## Competition of P4:30 probe labelling by P4:30-c in human HEK293 cell lysate

HEK293 lysate was labelled with the alkyne-tagged fluorosulfate macrocycle P4:30 either alone or together with an excess of the related compound P4:30-c. P4:30-c is added as a competitor. Labelled proteins were clicked to biotin, captured on streptavidin and quantified label-free. Proteins whose capture falls with the competitor are candidates for specific, structure-dependent binding.

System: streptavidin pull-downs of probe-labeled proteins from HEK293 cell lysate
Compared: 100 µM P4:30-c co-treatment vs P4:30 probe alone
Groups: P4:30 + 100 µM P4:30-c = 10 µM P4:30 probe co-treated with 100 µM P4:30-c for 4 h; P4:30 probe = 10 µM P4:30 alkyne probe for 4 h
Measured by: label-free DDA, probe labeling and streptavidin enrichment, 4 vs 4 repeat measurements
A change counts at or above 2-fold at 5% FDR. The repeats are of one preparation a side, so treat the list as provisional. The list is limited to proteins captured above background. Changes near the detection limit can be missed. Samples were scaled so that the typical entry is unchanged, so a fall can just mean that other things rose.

Of 1000 proteins tested, none was higher and 4 lower in “P4:30 + 100 µM P4:30-c” than in “P4:30 probe”.

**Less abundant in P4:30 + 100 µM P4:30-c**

| Gene name | Protein | Fold change | Same direction in |
| --- | --- | --- | --- |
| HADHA | Trifunctional enzyme subunit alpha, mitochondrial | 2.5-fold | 4/4 |
| EIF3M | Eukaryotic translation initiation factor 3 subunit M | 2.5-fold | 4/4 |
| PSMD6 | 26S proteasome non-ATPase regulatory subunit 6 | 2.3-fold | 4/4 |
| ERP29 | Endoplasmic reticulum resident protein 29 | 2.2-fold | 4/4 |

Four proteins are reduced, by about 2.2- to 2.5-fold: HADHA, the translation initiation factor subunit EIF3M, the proteasome regulatory subunit PSMD6 and the ER-resident protein ERP29. Most proteins captured by the probe are not displaced by the competitor, so their labelling may be less dependent on specific recognition.